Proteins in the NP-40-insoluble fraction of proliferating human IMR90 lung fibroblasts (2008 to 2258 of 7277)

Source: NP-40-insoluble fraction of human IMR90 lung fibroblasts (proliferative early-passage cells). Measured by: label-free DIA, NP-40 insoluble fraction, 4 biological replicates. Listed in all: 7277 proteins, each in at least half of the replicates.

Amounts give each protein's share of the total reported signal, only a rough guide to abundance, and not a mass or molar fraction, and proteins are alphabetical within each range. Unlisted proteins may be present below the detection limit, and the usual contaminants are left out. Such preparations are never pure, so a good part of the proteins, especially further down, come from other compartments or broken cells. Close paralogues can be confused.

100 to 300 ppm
ABI1 (Abl interactor 1) [Q8IZP0]; ACACA (Acetyl-CoA carboxylase 1) [Q13085]; ACO1 (Cytoplasmic aconitate hydratase) [P21399]; ACTL6A (Actin-like protein 6A) [O96019]; AIP (AH receptor-interacting protein) [O00170]; ALDH2 (Aldehyde dehydrogenase, mitochondrial) [P05091]; ANLN (Anillin) [Q9NQW6]; APMAP (Adipocyte plasma membrane-associated protein) [Q9HDC9]; ARIH1 (E3 ubiquitin-protein ligase ARIH1) [Q9Y4X5]; ATG7 (Ubiquitin-like modifier-activating enzyme ATG7) [O95352]; BROX (BRO1 domain-containing protein BROX) [Q5VW32]; BUD23 (18S rRNA (guanine-N(7))-methyltransferase) [O43709]; C11orf98 (Uncharacterized protein C11orf98) [E9PRG8]; CD2BP2 (CD2 antigen cytoplasmic tail-binding protein 2) [O95400]; CDC16 (Cell division cycle protein 16 homolog) [Q13042]; CPSF1 (Cleavage and polyadenylation specificity factor subunit 1) [Q10570]; CPSF2 (Cleavage and polyadenylation specificity factor subunit 2) [Q9P2I0]; CPSF7 (Cleavage and polyadenylation specificity factor subunit 7) [Q8N684]; CYBC1 (Cytochrome b-245 chaperone 1) [Q9BQA9]; DCTN4 (Dynactin subunit 4) [Q9UJW0].
DDB2 (DNA damage-binding protein 2) [Q92466]; DDX24 (ATP-dependent RNA helicase DDX24) [Q9GZR7]; DERA (Deoxyribose-phosphate aldolase) [Q9Y315]; DMAC2L (ATP synthase subunit s, mitochondrial) [Q99766]; DNAJB2 (DnaJ homolog subfamily B member 2) [P25686]; DSP (Desmoplakin) [P15924]; ECE1 (Endothelin-converting enzyme 1) [P42892]; ECI2 (Enoyl-CoA delta isomerase 2) [O75521]; EMC4 (ER membrane protein complex subunit 4) [Q5J8M3]; EPHB2 (Ephrin type-B receptor 2) [P29323]; EZR (Ezrin) [P15311]; FADD (FAS-associated death domain protein) [Q13158]; FAM91A1 (Protein FAM91A1) [Q658Y4]; FCF1 (rRNA-processing protein FCF1 homolog) [Q9Y324]; FDXR (NADPH:adrenodoxin oxidoreductase, mitochondrial) [P22570]; FGD3 (FYVE, RhoGEF and PH domain-containing protein 3) [Q5JSP0]; FLII (Protein flightless-1 homolog) [Q13045]; FNDC3A (Fibronectin type-III domain-containing protein 3A) [Q9Y2H6]; GCLM (Glutamate--cysteine ligase regulatory subunit) [P48507]; GIPC1 (PDZ domain-containing protein GIPC1) [O14908].
GNL1 (Guanine nucleotide-binding protein-like 1) [P36915]; GOLPH3 (Golgi phosphoprotein 3) [Q9H4A6]; GPC6 (Glypican-6) [Q9Y625]; GSK3B (Glycogen synthase kinase-3 beta) [P49841]; HEBP1 (Heme-binding protein 1) [Q9NRV9]; HK2 (Hexokinase-2) [P52789]; HSD17B11 (Estradiol 17-beta-dehydrogenase 11) [Q8NBQ5]; HSPBP1 (Hsp70-binding protein 1) [Q9NZL4]; IPO11 (Importin-11) [Q9UI26]; ISY1 (Pre-mRNA-splicing factor ISY1 homolog) [Q9ULR0]; IWS1 (Protein IWS1 homolog) [Q96ST2]; JAK1 (Tyrosine-protein kinase JAK1) [P23458]; LAP3 (Cytosol aminopeptidase) [P28838]; LEMD2 (LEM domain-containing protein 2) [Q8NC56]; LRRC8A (Volume-regulated anion channel subunit LRRC8A) [Q8IWT6]; MAPKAPK2 (MAP kinase-activated protein kinase 2) [P49137]; MAT2B (Methionine adenosyltransferase 2 subunit beta) [Q9NZL9]; MED16 (Mediator of RNA polymerase II transcription subunit 16) [Q9Y2X0]; MICAL1 ([F-actin]-monooxygenase MICAL1) [Q8TDZ2]; MICOS13 (MICOS complex subunit MIC13) [Q5XKP0].
MOB3A (MOB kinase activator 3A) [Q96BX8]; MPRIP (Myosin phosphatase Rho-interacting protein) [A0A494BZV2]; MRPL20 (Large ribosomal subunit protein bL20m) [Q9BYC9]; MRPL27 (Large ribosomal subunit protein bL27m) [Q9P0M9]; MRPS5 (Small ribosomal subunit protein uS5m) [P82675]; MSI2 (RNA-binding protein Musashi homolog 2) [Q96DH6]; MYL6B (Myosin light chain 6B) [P14649]; MYO18A (Unconventional myosin-XVIIIa) [Q92614]; MYO9B (Unconventional myosin-IXb) [Q13459]; NAA30 (N-alpha-acetyltransferase 30) [Q147X3]; NAPG (Gamma-soluble NSF attachment protein) [Q99747]; NDUFAF4 (NADH dehydrogenase [ubiquinone] 1 alpha subcomplex assembly factor 4) [Q9P032]; NDUFB9 (NADH dehydrogenase [ubiquinone] 1 beta subcomplex subunit 9) [Q9Y6M9]; NEPRO (Nucleolus and neural progenitor protein) [Q6NW34]; NMD3 (60S ribosomal export protein NMD3) [Q96D46]; NOL10 (Nucleolar protein 10) [Q9BSC4]; NPLOC4 (Nuclear protein localization protein 4 homolog) [Q8TAT6]; NPM3 (Nucleoplasmin-3) [O75607]; NTPCR (Cancer-related nucleoside-triphosphatase) [Q9BSD7]; NUP160 (Nuclear pore complex protein Nup160) [Q12769].
NUP88 (Nuclear pore complex protein Nup88) [Q99567]; PAICS (Bifunctional phosphoribosylaminoimidazole carboxylase/phosphoribosylaminoimidazole succinocarboxamide synthetase) [P22234]; PDCD1LG2 (Programmed cell death 1 ligand 2) [Q9BQ51]; PDLIM1 (PDZ and LIM domain protein 1) [O00151]; POLR3E (DNA-directed RNA polymerase III subunit RPC5) [Q9NVU0]; POP1 (Ribonucleases P/MRP protein subunit POP1) [Q99575]; PPIE (Peptidyl-prolyl cis-trans isomerase E) [Q9UNP9]; PRC1 (Protein regulator of cytokinesis 1) [O43663]; PRKAG1 (5'-AMP-activated protein kinase subunit gamma-1) [P54619]; PRKD1 (Serine/threonine-protein kinase D1) [Q15139]; PRPS2 (Ribose-phosphate pyrophosphokinase 2) [P11908]; PSAP (Prosaposin) [P07602]; PSAT1 (Phosphoserine aminotransferase) [Q9Y617]; PSMA1 (Proteasome subunit alpha type-1) [P25786]; PTK7 (Inactive tyrosine-protein kinase 7) [Q13308]; RBM42 (RNA-binding protein 42) [Q9BTD8]; RETSAT (All-trans-retinol 13,14-reductase) [Q6NUM9]; RTF2 (Replication termination factor 2) [Q9BY42]; SAFB (Scaffold attachment factor B1) [Q15424]; SAR1B (Small COPII coat GTPase SAR1B) [Q9Y6B6].
SELENOT (Thioredoxin reductase-like selenoprotein T) [P62341]; SHMT1 (Serine hydroxymethyltransferase, cytosolic) [P34896]; SLC27A1 (Long-chain fatty acid transport protein 1) [Q6PCB7]; SMYD3 (Histone-lysine N-methyltransferase SMYD3) [Q9H7B4]; STK17B (Serine/threonine-protein kinase 17B) [O94768]; STX4 (Syntaxin-4) [Q12846]; SYPL1 (Synaptophysin-like protein 1) [Q16563]; SYVN1 (E3 ubiquitin-protein ligase synoviolin) [Q86TM6]; TAPBP (Tapasin) [O15533]; TBC1D24 (TBC1 domain family member 24) [Q9ULP9]; TELO2 (Telomere length regulation protein TEL2 homolog) [Q9Y4R8]; TM9SF4 (Transmembrane 9 superfamily member 4) [Q92544]; TMEM120A (Transmembrane protein 120A) [Q9BXJ8]; TMEM126A (Transmembrane protein 126A) [Q9H061]; TMEM231 (Transmembrane protein 231) [Q9H6L2]; TMEM50A (Transmembrane protein 50A) [O95807]; TNPO2 (Transportin-2) [O14787]; UBA2 (SUMO-activating enzyme subunit 2) [Q9UBT2]; UBE4A (Ubiquitin conjugation factor E4 A) [Q14139]; UBR1 (E3 ubiquitin-protein ligase UBR1) [Q8IWV7].
UTP20 (Small subunit processome component 20 homolog) [O75691]; WDR12 (Ribosome biogenesis protein WDR12) [Q9GZL7]; YIF1A (Protein YIF1A) [O95070].

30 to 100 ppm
AAK1 (AP2-associated protein kinase 1) [A0A096LP25]; ABCC1 (Multidrug resistance-associated protein 1) [P33527]; ACADSB (Short/branched chain specific acyl-CoA dehydrogenase, mitochondrial) [P45954]; ACTR1B (Beta-centractin) [P42025]; AHCYL1 (S-adenosylhomocysteine hydrolase-like protein 1) [O43865]; ALDH1B1 (Aldehyde dehydrogenase X, mitochondrial) [P30837]; ATAD1 (Outer mitochondrial transmembrane helix translocase) [Q8NBU5]; ATXN2L (Ataxin-2-like protein) [Q8WWM7]; BMS1 (Ribosome biogenesis protein BMS1 homolog) [Q14692]; BPHL (Serine hydrolase BPHL) [Q86WA6]; C8orf33 (UPF0488 protein C8orf33) [Q9H7E9]; CAPG (Macrophage-capping protein) [P40121]; CCDC124 (Coiled-coil domain-containing protein 124) [Q96CT7]; CCDC71L (Coiled-coil domain-containing protein 71L) [Q8N9Z2]; CCDC93 (Coiled-coil domain-containing protein 93) [Q567U6]; CCDC9B (Coiled-coil domain-containing protein 9B) [Q6ZUT6]; CDC42EP1 (Cdc42 effector protein 1) [Q00587]; CDIPT (CDP-diacylglycerol--inositol 3-phosphatidyltransferase) [O14735]; CDK4 (Cyclin-dependent kinase 4) [P11802]; CLCN7 (H(+)/Cl(-) exchange transporter 7) [P51798]; CLPTM1 (Putative lipid scramblase CLPTM1) [O96005]; CNN3 (Calponin-3) [Q15417]; COG1 (Conserved oligomeric Golgi complex subunit 1) [Q8WTW3]; COPS7A (COP9 signalosome complex subunit 7a) [Q9UBW8]; DPYSL3 (Dihydropyrimidinase-related protein 3) [Q14195]; EFL1 (Elongation factor-like GTPase 1) [Q7Z2Z2]; EIF2B1 (Translation initiation factor eIF2B subunit alpha) [Q14232]; ELAC2 (Zinc phosphodiesterase ELAC protein 2) [Q9BQ52].
ELMO2 (Engulfment and cell motility protein 2) [Q96JJ3]; ERGIC3 (Endoplasmic reticulum-Golgi intermediate compartment protein 3) [Q9Y282]; ERI1 (3'-5' exoribonuclease 1) [Q8IV48]; FHOD1 (FH1/FH2 domain-containing protein 1) [Q9Y613]; GMPR2 (GMP reductase 2) [Q9P2T1]; GNL2 (Nucleolar GTP-binding protein 2) [Q13823]; GPR107 (Protein GPR107) [Q5VW38]; GTF2B (Transcription initiation factor IIB) [Q00403]; GTF3C5 (General transcription factor 3C polypeptide 5) [Q9Y5Q8]; H1-2 (Histone H1.2) [P16403]; HAX1 (HCLS1-associated protein X-1) [O00165]; HDGFL2 (Hepatoma-derived growth factor-related protein 2) [Q7Z4V5]; HSD17B10 (3-hydroxyacyl-CoA dehydrogenase type-2) [Q99714]; HTATIP2 (Protein HTATIP2) [Q9BUP3]; IQGAP3 (Ras GTPase-activating-like protein IQGAP3) [Q86VI3]; IRF2BP1 (Interferon regulatory factor 2-binding protein 1) [Q8IU81]; ITPRIPL2 (Inositol 1,4,5-trisphosphate receptor-interacting protein-like 2) [Q3MIP1]; KAT2A (Histone acetyltransferase KAT2A) [Q92830]; KIFC1 (Kinesin-like protein KIFC1) [Q9BW19]; KNOP1 (Lysine-rich nucleolar protein 1) [Q1ED39]; LAMB1 (Laminin subunit beta-1) [P07942]; LAMC1 (Laminin subunit gamma-1) [P11047]; LENG8 (Leukocyte receptor cluster member 8) [Q96PV6]; M6PR (Cation-dependent mannose-6-phosphate receptor) [P20645]; MAPK1 (Mitogen-activated protein kinase 1) [P28482]; MAPK3 (Mitogen-activated protein kinase 3) [P27361]; MCTS1 (Malignant T-cell-amplified sequence 1) [Q9ULC4]; MED23 (Mediator of RNA polymerase II transcription subunit 23) [Q9ULK4].
MGAT2 (Alpha-1,6-mannosyl-glycoprotein 2-beta-N-acetylglucosaminyltransferase) [Q10469]; MOCS2 (Molybdopterin synthase sulfur carrier subunit) [O96033]; MRPL28 (Large ribosomal subunit protein bL28m) [Q13084]; MRPS26 (Small ribosomal subunit protein mS26) [Q9BYN8]; MTMR6 (Phosphatidylinositol-3,5-bisphosphate 3-phosphatase MTMR6) [Q9Y217]; NCBP2 (Nuclear cap-binding protein subunit 2) [P52298]; NDFIP2 (NEDD4 family-interacting protein 2) [Q9NV92]; NDUFA5 (NADH dehydrogenase [ubiquinone] 1 alpha subcomplex subunit 5) [Q16718]; NDUFC2 (NADH dehydrogenase [ubiquinone] 1 subunit C2) [O95298]; NEK9 (Serine/threonine-protein kinase Nek9) [Q8TD19]; NIFK (MKI67 FHA domain-interacting nucleolar phosphoprotein) [Q9BYG3]; NLE1 (Notchless protein homolog 1) [Q9NVX2]; NRM (Nurim) [Q8IXM6]; NSA2 (Ribosome biogenesis protein NSA2 homolog) [O95478]; OGA (Protein O-GlcNAcase) [O60502]; OPA3 (Optic atrophy 3 protein) [Q9H6K4]; OSMR (Oncostatin-M-specific receptor subunit beta) [Q99650]; PDIA4 (Protein disulfide-isomerase A4) [P13667]; PDS5A (Sister chromatid cohesion protein PDS5 homolog A) [Q29RF7]; PI4K2A (Phosphatidylinositol 4-kinase type 2-alpha) [Q9BTU6]; PIP4P2 (Type 2 phosphatidylinositol 4,5-bisphosphate 4-phosphatase) [Q8N4L2]; PNKP (Bifunctional polynucleotide phosphatase/kinase) [Q96T60]; POLA2 (DNA polymerase alpha subunit B) [Q14181]; PPP2R2A (Serine/threonine-protein phosphatase 2A 55 kDa regulatory subunit B alpha isoform) [P63151]; PRPSAP1 (Phosphoribosyl pyrophosphate synthase-associated protein 1) [Q14558]; PRPSAP2 (Phosphoribosyl pyrophosphate synthase-associated protein 2) [O60256]; PTPN9 (Tyrosine-protein phosphatase non-receptor type 9) [P43378]; PUM1 (Pumilio homolog 1) [Q14671].
PXDC1 (PX domain-containing protein 1) [Q5TGL8]; PXN (Paxillin) [A0A1B0GTU4]; RBM25 (RNA-binding protein 25) [P49756]; RDH10 (Retinol dehydrogenase 10) [Q8IZV5]; RFC3 (Replication factor C subunit 3) [P40938]; RGS10 (Regulator of G-protein signaling 10) [O43665]; RHOBTB3 (Rho-related BTB domain-containing protein 3) [O94955]; RHOC (Rho-related GTP-binding protein RhoC) [P08134]; RING1 (E3 ubiquitin-protein ligase RING1) [Q06587]; RNF130 (E3 ubiquitin-protein ligase RNF130) [Q86XS8]; RPRD1B (Regulation of nuclear pre-mRNA domain-containing protein 1B) [Q9NQG5]; RRP7A (Ribosomal RNA-processing protein 7 homolog A) [Q9Y3A4]; S100A13 (Protein S100-A13) [Q99584]; SCFD2 (Sec1 family domain-containing protein 2) [Q8WU76]; SEPTIN11 (Septin-11) [Q9NVA2]; SMARCA1 (SWI/SNF-related matrix-associated actin-dependent regulator of chromatin subfamily A member 1) [P28370]; SMARCB1 (SWI/SNF-related matrix-associated actin-dependent regulator of chromatin subfamily B member 1) [Q12824]; SNW1 (SNW domain-containing protein 1) [Q13573]; SPC24 (Kinetochore protein Spc24) [Q8NBT2]; STAM2 (Signal transducing adapter molecule 2) [O75886]; STAT2 (Signal transducer and activator of transcription 2) [P52630]; STIP1 (Stress-induced-phosphoprotein 1) [P31948]; SUPT6H (Transcription elongation factor SPT6) [Q7KZ85]; TBCE (Tubulin-specific chaperone E) [Q15813]; TMOD3 (Tropomodulin-3) [Q9NYL9]; TRADD (Tumor necrosis factor receptor type 1-associated DEATH domain protein) [Q15628]; TRAFD1 (TRAF-type zinc finger domain-containing protein 1) [O14545]; TRAPPC2L (Trafficking protein particle complex subunit 2-like protein) [Q9UL33].
TUBGCP2 (Gamma-tubulin complex component 2) [Q9BSJ2]; TXNL4A (Thioredoxin-like protein 4A) [P83876]; UBE3A (Ubiquitin-protein ligase E3A) [Q05086]; UBXN4 (UBX domain-containing protein 4) [Q92575]; UTP4 (U3 small nucleolar RNA-associated protein 4 homolog) [Q969X6]; VAC14 (Protein VAC14 homolog) [Q08AM6]; VAMP5 (Vesicle-associated membrane protein 5) [O95183]; VTI1B (Vesicle transport through interaction with t-SNAREs homolog 1B) [Q9UEU0]; WDR6 (tRNA (34-2'-O)-methyltransferase regulator WDR6) [Q9NNW5]; WDR75 (WD repeat-containing protein 75) [Q8IWA0]; YIPF3 (Protein YIPF3) [Q9GZM5]; YPEL5 (Protein yippee-like 5) [P62699]; ZC2HC1A (Zinc finger C2HC domain-containing protein 1A) [Q96GY0]; ZC3H15 (Zinc finger CCCH domain-containing protein 15) [Q8WU90]; ZNF22 (Zinc finger protein 22) [P17026]; ZNHIT2 (Zinc finger HIT domain-containing protein 2) [Q9UHR6].